Arabidopsis thaliana FLA18 – Fasciclin-like arabinogalactan protein 18

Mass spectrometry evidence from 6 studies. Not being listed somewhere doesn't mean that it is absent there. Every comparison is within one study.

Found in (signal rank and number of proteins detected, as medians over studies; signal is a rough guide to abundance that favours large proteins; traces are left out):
- leaf epidermis; rank 2000 of 3700 (1 study)
- seedling; rank 3200 of 6200 (4 studies, 1400 to 3600)

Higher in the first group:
- nitrogen starvation vs control with nitrogen, in Arabidopsis thaliana Col-0 plants: 2.2x (n=4)
- nitrogen starvation vs control with nitrogen, in atg7 knockout, in Arabidopsis thaliana plants: 2.2x (n=4)
- nitrogen starvation vs control with nitrogen, in atg8 nine-gene mutant, in Arabidopsis thaliana plants: 2x (n=4)